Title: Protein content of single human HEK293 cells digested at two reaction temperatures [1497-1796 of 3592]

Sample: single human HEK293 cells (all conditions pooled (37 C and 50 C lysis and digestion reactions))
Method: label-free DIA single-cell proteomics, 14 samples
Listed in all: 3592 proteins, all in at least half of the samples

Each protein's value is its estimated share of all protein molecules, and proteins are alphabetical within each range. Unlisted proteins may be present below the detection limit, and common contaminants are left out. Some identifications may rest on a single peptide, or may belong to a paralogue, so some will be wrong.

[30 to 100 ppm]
AAAS – Aladin
AAR2 – Protein AAR2 homolog
ACAA2 – 3-ketoacyl-CoA thiolase, mitochondrial
ACADSB – Short/branched chain specific acyl-CoA dehydrogenase, mitochondrial
ACOT9 – Acyl-coenzyme A thioesterase 9, mitochondrial
ADH1B – All-trans-retinol dehydrogenase [NAD(+)] ADH1B
ADK – Adenosine kinase
AGTRAP – Type-1 angiotensin II receptor-associated protein
AK3 – GTP:AMP phosphotransferase AK3, mitochondrial
AKAP1 – A-kinase anchor protein 1, mitochondrial
AKAP8 – A-kinase anchor protein 8
AKAP8L – A-kinase anchor protein 8-like
ALDH6A1 – Methylmalonate-semialdehyde/malonate-semialdehyde dehydrogenase [acylating], mitochondrial
ARFGAP1 – ADP-ribosylation factor GTPase-activating protein 1
ARFIP1 – Arfaptin-1
ARG2 – Arginase-2, mitochondrial
ARHGAP42 – Rho GTPase-activating protein 42
ARL2BP – ADP-ribosylation factor-like protein 2-binding protein
ASDURF – ASNSD1 upstream open reading frame protein
ATL3 – Atlastin-3
ATP5IF1 – ATPase inhibitor, mitochondrial
ATPAF1 – ATP synthase mitochondrial F1 complex assembly factor 1
ATXN10 – Ataxin-10
AUP1 – Lipid droplet-regulating VLDL assembly factor AUP1
AZGP1 – Zinc-alpha-2-glycoprotein
BAG6 – Large proline-rich protein BAG6
BAIAP2 – BAR/IMD domain-containing adapter protein 2
BLOC1S1 – Biogenesis of lysosome-related organelles complex 1 subunit 1
BOP1 – Ribosome biogenesis protein BOP1
BPIFA1 – BPI fold-containing family A member 1
CA8 – Carbonic anhydrase-related protein
CARHSP1 – Calcium-regulated heat-stable protein 1
CBX1 – Chromobox protein homolog 1
CBX5 – Chromobox protein homolog 5
CCDC117 – Coiled-coil domain-containing protein 117
CCDC59 – Thyroid transcription factor 1-associated protein 26
CD99 – CD99 antigen
CDC123 – Translation initiation factor eIF2 assembly protein
CDC34 – Ubiquitin-conjugating enzyme E2 R1
CHAF1B – Chromatin assembly factor 1 subunit B
CHCHD6 – MICOS complex subunit MIC25
CHMP3 – Charged multivesicular body protein 3
CIAO1 – Probable cytosolic iron-sulfur protein assembly protein CIAO1
CLPX – ATP-dependent clpX-like chaperone, mitochondrial
CNN2 – Calponin-2
COPG1 – Coatomer subunit gamma-1
COPS7A – COP9 signalosome complex subunit 7a
CORO1B – Coronin-1B
COX5A – Cytochrome c oxidase subunit 5A, mitochondrial
CPVL – Probable serine carboxypeptidase CPVL
CRNKL1 – Crooked neck-like protein 1
CRYZ – Quinone oxidoreductase
CSK – Tyrosine-protein kinase CSK
CTBP1 – C-terminal-binding protein 1
CTNNBL1 – Beta-catenin-like protein 1
CTNND1 – Catenin delta-1
CUEDC2 – CUE domain-containing protein 2
CUSTOS – Protein CUSTOS
CYRIB – CYFIP-related Rac1 interactor B
CYSTM1 – Cysteine-rich and transmembrane domain-containing protein 1
DBNL – Drebrin-like protein
DCAKD – Dephospho-CoA kinase domain-containing protein
DDX20 – Probable ATP-dependent RNA helicase DDX20
DDX52 – Probable ATP-dependent RNA helicase DDX52
DHRS7 – Dehydrogenase/reductase SDR family member 7
DLAT – Dihydrolipoyllysine-residue acetyltransferase component of pyruvate dehydrogenase complex, mitochondrial
DMAC1 – Distal membrane-arm assembly complex protein 1
DNAAF10 – Dynein axonemal assembly factor 10
DNAAF5 – Dynein axonemal assembly factor 5
DNAJB12 – DnaJ homolog subfamily B member 12
DPH5 – Diphthine methyl ester synthase
DUSP9 – Dual specificity protein phosphatase 9
DYNC1LI2 – Cytoplasmic dynein 1 light intermediate chain 2
ECPAS – Proteasome adapter and scaffold protein ECM29
EDC3 – Enhancer of mRNA-decapping protein 3
EIF2A – Eukaryotic translation initiation factor 2A
EIF2B3 – Translation initiation factor eIF2B subunit gamma
ELAC2 – Zinc phosphodiesterase ELAC protein 2
ELMOD2 – ELMO domain-containing protein 2
EMC2 – ER membrane protein complex subunit 2
EMC4 – ER membrane protein complex subunit 4
EMC7 – Endoplasmic reticulum membrane protein complex subunit 7
EML4 – Echinoderm microtubule-associated protein-like 4
EXOSC7 – Exosome complex component RRP42
FAHD2A – Oxaloacetate tautomerase FAHD2A, mitochondrial
FAM114A2 – Protein FAM114A2
FAM133B – Protein FAM133B
FBXO22 – F-box only protein 22
FMC1 – Protein FMC1 homolog
FUNDC2 – FUN14 domain-containing protein 2
GABPA – GA-binding protein alpha chain
GATAD2B – Transcriptional repressor p66-beta
GATD1 – Glutamine amidotransferase-like class 1 domain-containing protein 1
GCDH – Glutaryl-CoA dehydrogenase, mitochondrial
GEMIN2 – Gem-associated protein 2
GGH – Gamma-glutamyl hydrolase
GGPS1 – Geranylgeranyl pyrophosphate synthase
GINS4 – DNA replication complex GINS protein SLD5
GLA – Alpha-galactosidase A
GNA13 – Guanine nucleotide-binding protein subunit alpha-13
GNL1 – Guanine nucleotide-binding protein-like 1
GNL2 – Nucleolar GTP-binding protein 2
GNL3L – Guanine nucleotide-binding protein-like 3-like protein
GNS – N-acetylglucosamine-6-sulfatase
GOLPH3L – Golgi phosphoprotein 3-like
GOT1 – Aspartate aminotransferase, cytoplasmic
GRPEL2 – GrpE protein homolog 2, mitochondrial
GSN – Gelsolin
H2AX – Histone H2AX
HARS2 – Histidine--tRNA ligase, mitochondrial
HAX1 – HCLS1-associated protein X-1
HBS1L – HBS1-like protein
HDGFL2 – Hepatoma-derived growth factor-related protein 2
HDHD5 – Haloacid dehalogenase-like hydrolase domain-containing 5
HEATR3 – HEAT repeat-containing protein 3
HELLS – Lymphoid-specific helicase
HEXIM1 – Protein HEXIM1
HLTF – Helicase-like transcription factor
IER3IP1 – Immediate early response 3-interacting protein 1
IFT25 – Intraflagellar transport protein 25 homolog
IMP4 – U3 small nucleolar ribonucleoprotein protein IMP4
IPO5 – Importin-5
IPO7 – Importin-7
IVD – Isovaleryl-CoA dehydrogenase, mitochondrial
KDM6A – Lysine-specific demethylase 6A
KIF5C – Kinesin heavy chain isoform 5C
KPNA6 – Importin subunit alpha-7
KRT18 – Keratin, type I cytoskeletal 18
LACTB2 – Endoribonuclease LACTB2
LAGE3 – EKC/KEOPS complex subunit LAGE3
LAMTOR2 – Ragulator complex protein LAMTOR2
LARP4 – La-related protein 4
LARS2 – Leucine--tRNA ligase, mitochondrial
LCLAT1 – Lysocardiolipin acyltransferase 1
LGALS1 – Galectin-1
LIG3 – DNA ligase 3
LNPK – Endoplasmic reticulum junction formation protein lunapark
LONP1 – Lon protease homolog, mitochondrial
LTV1 – Protein LTV1 homolog
MAGED2 – Melanoma-associated antigen D2
MAK16 – Protein MAK16 homolog
MAP2K1 – Dual specificity mitogen-activated protein kinase kinase 1
MAX – Protein max
MBD3 – Methyl-CpG-binding domain protein 3
MCCC2 – Methylcrotonoyl-CoA carboxylase beta chain, mitochondrial
MED18 – Mediator of RNA polymerase II transcription subunit 18
METAP2 – Methionine aminopeptidase 2
MFAP1 – Microfibrillar-associated protein 1
MMAB – Corrinoid adenosyltransferase MMAB
MMGT1 – ER membrane protein complex subunit 5
MORF4L1 – Mortality factor 4-like protein 1
MPG – DNA-3-methyladenine glycosylase
MRPL14 – Large ribosomal subunit protein uL14m
MRPL46 – Large ribosomal subunit protein mL46
MT-ATP6 – ATP synthase F(0) complex subunit a
MUCL1 – Mucin-like protein 1
MVD – Diphosphomevalonate decarboxylase
NAPA – Alpha-soluble NSF attachment protein
NCBP3 – Nuclear cap-binding protein subunit 3
NDUFA12 – NADH dehydrogenase [ubiquinone] 1 alpha subcomplex subunit 12
NDUFA7 – NADH dehydrogenase [ubiquinone] 1 alpha subcomplex subunit 7
NDUFB6 – NADH dehydrogenase [ubiquinone] 1 beta subcomplex subunit 6
NDUFS4 – NADH dehydrogenase [ubiquinone] iron-sulfur protein 4, mitochondrial
NEK7 – Serine/threonine-protein kinase Nek7
NELFE – Negative elongation factor E
NIF3L1 – NIF3-like protein 1
NKAP – NF-kappa-B-activating protein
NMB – Neuromedin-B
NOB1 – RNA-binding protein NOB1
NOL9 – Polynucleotide 5'-hydroxyl-kinase NOL9
NOPCHAP1 – NOP protein chaperone 1
NUDCD3 – NudC domain-containing protein 3
NUDT16L1 – Tudor-interacting repair regulator protein
NUP107 – Nuclear pore complex protein Nup107
NUP153 – Nuclear pore complex protein Nup153
NUP37 – Nucleoporin Nup37
NUP54 – Nucleoporin p54
NUP88 – Nuclear pore complex protein Nup88
NUP98 – Nuclear pore complex protein Nup98-Nup96
OGDH – 2-oxoglutarate dehydrogenase complex component E1
ORC4 – Origin recognition complex subunit 4
PAF1 – RNA polymerase II-associated factor 1 homolog
PBK – Lymphokine-activated killer T-cell-originated protein kinase
PCLAF – PCNA-associated factor
PDCD4 – Programmed cell death protein 4
PDCD6IP – Programmed cell death 6-interacting protein
PEX19 – Peroxisomal biogenesis factor 19
PFDN5 – Prefoldin subunit 5
PFKP – ATP-dependent 6-phosphofructokinase, platelet type
PGM3 – Phosphoacetylglucosamine mutase
PIP4K2A – Phosphatidylinositol 5-phosphate 4-kinase type-2 alpha
PIP4K2C – Phosphatidylinositol 5-phosphate 4-kinase type-2 gamma
PKN2 – Serine/threonine-protein kinase N2
POLD1 – DNA polymerase delta catalytic subunit
POLDIP2 – Polymerase delta-interacting protein 2
POLR1G – DNA-directed RNA polymerase I subunit RPA34
POLR2C – DNA-directed RNA polymerase II subunit RPB3
POLR2E – DNA-directed RNA polymerases I, II, and III subunit RPABC1
POLR2G – DNA-directed RNA polymerase II subunit RPB7
PPARD – Peroxisome proliferator-activated receptor delta
PPIE – Peptidyl-prolyl cis-trans isomerase E
PPP2R1B – Serine/threonine-protein phosphatase 2A 65 kDa regulatory subunit A beta isoform
PPP4R3A – Serine/threonine-protein phosphatase 4 regulatory subunit 3A
PPP6C – Serine/threonine-protein phosphatase 6 catalytic subunit
PRIM2 – DNA primase large subunit
PRKAR2B – cAMP-dependent protein kinase type II-beta regulatory subunit
PRPF4 – U4/U6 small nuclear ribonucleoprotein Prp4
PRPS2 – Ribose-phosphate pyrophosphokinase 2
PRR3 – Proline-rich protein 3
PSMB3 – Proteasome subunit beta type-3
PSMB4 – Proteasome subunit beta type-4
PTCD3 – Small ribosomal subunit protein mS39
PUM3 – Pumilio homolog 3
QTRT1 – Queuine tRNA-ribosyltransferase catalytic subunit 1
RAB18 – Ras-related protein Rab-18
RAB23 – Ras-related protein Rab-23
RAE1 – mRNA export factor RAE1
RBBP9 – Serine hydrolase RBBP9
RBM10 – RNA-binding protein 10
RBM26 – RNA-binding protein 26
RBMX2 – RNA-binding motif protein, X-linked 2
RELA – Transcription factor p65
RFC1 – Replication factor C subunit 1
RIDA – 2-iminobutanoate/2-iminopropanoate deaminase
RNASEH2A – Ribonuclease H2 subunit A
RNASEH2B – Ribonuclease H2 subunit B
RNASEH2C – Ribonuclease H2 subunit C
RNF2 – E3 ubiquitin-protein ligase RING2
RTF2 – Replication termination factor 2
RTN4 – Reticulon-4
SAP30BP – SAP30-binding protein
SAR1B – Small COPII coat GTPase SAR1B
SART3 – Spliceosome associated factor 3, U4/U6 recycling protein
SCAMP2 – Secretory carrier-associated membrane protein 2
SCARB1 – Scavenger receptor class B member 1
SCO1 – Protein SCO1 homolog, mitochondrial
SCRN1 – Secernin-1
SEC23B – Protein transport protein Sec23B
SEC31A – Protein transport protein Sec31A
SEC61G – Protein transport protein Sec61 subunit gamma
SEPHS2 – Selenide, water dikinase 2
SERPINH1 – Serpin H1
SF3B4 – Splicing factor 3B subunit 4
SFT2D3 – Vesicle transport protein SFT2C
SGTB – Small glutamine-rich tetratricopeptide repeat-containing protein beta
SH3BGRL2 – SH3 domain-binding glutamic acid-rich-like protein 2
SMARCC2 – SWI/SNF complex subunit SMARCC2
SNAPIN – SNARE-associated protein Snapin
SNX27 – Sorting nexin-27
SPTLC1 – Serine palmitoyltransferase 1
SRA1 – Steroid receptor RNA activator 1
SRPK1 – SRSF protein kinase 1
SRPRB – Signal recognition particle receptor subunit beta
SSBP3 – Single-stranded DNA-binding protein 3
SSNA1 – Microtubule nucleation factor SSNA1
STAT1 – Signal transducer and activator of transcription 1-alpha/beta
STK24 – Serine/threonine-protein kinase 24
STXBP1 – Syntaxin-binding protein 1
SUPT5H – Transcription elongation factor SPT5
TBCC – Tubulin-specific chaperone C
TBP – TATA-box-binding protein
TBRG4 – FAST kinase domain-containing protein 4
TFB2M – Dimethyladenosine transferase 2, mitochondrial
THEM6 – Protein THEM6
THUMPD3 – tRNA (guanine(6)-N(2))-methyltransferase THUMP3
TIMM21 – Mitochondrial import inner membrane translocase subunit Tim21
TIMM8A – Mitochondrial import inner membrane translocase subunit Tim8 A
TMA16 – Translation machinery-associated protein 16
TMEM192 – Transmembrane protein 192
TMEM230 – Transmembrane protein 230
TMEM9 – Proton-transporting V-type ATPase complex assembly regulator TMEM9
TMX2 – Thioredoxin-related transmembrane protein 2
TMX3 – Protein disulfide-isomerase TMX3
TRA2B – Transformer-2 protein homolog beta
TRAPPC4 – Trafficking protein particle complex subunit 4
TSFM – Elongation factor Ts, mitochondrial
TSSC4 – U5 small nuclear ribonucleoprotein TSSC4
UBAP2 – Ubiquitin-associated protein 2
UBE2A – Ubiquitin-conjugating enzyme E2 A
UBE2Z – Ubiquitin-conjugating enzyme E2 Z
UBR7 – Putative E3 ubiquitin-protein ligase UBR7
UFC1 – Ubiquitin-fold modifier-conjugating enzyme 1
UGP2 – UTP--glucose-1-phosphate uridylyltransferase
UTP15 – U3 small nucleolar RNA-associated protein 15 homolog
VAPB – Vesicle-associated membrane protein-associated protein B/C
VPS35 – Vacuolar protein sorting-associated protein 35
WDR3 – WD repeat-containing protein 3
WDR36 – WD repeat-containing protein 36
WDR44 – WD repeat-containing protein 44
XPNPEP1 – Xaa-Pro aminopeptidase 1
XPO5 – Exportin-5
XRCC1 – DNA repair protein XRCC1
YAP1 – Transcriptional coactivator YAP1
YIPF5 – Protein YIPF5
YTHDF3 – YTH domain-containing family protein 3
YY1 – Transcriptional repressor protein YY1
ZC3H11A – Zinc finger CCCH domain-containing protein 11A
ZFR – Zinc finger RNA-binding protein
ZNF768 – Zinc finger protein 768
ZYX – Zyxin